**PA 28:0**

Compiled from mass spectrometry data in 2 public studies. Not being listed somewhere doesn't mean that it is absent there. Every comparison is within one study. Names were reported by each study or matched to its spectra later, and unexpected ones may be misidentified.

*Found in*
• cerebral cortex (Mus musculus) [1 study]
• Neuro2A cells (Mus musculus) [1 study]

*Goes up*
• aged (112 weeks) vs young (8 weeks) — cerebral cortex of male C57BL/6J mice — 1.9-fold (n=5)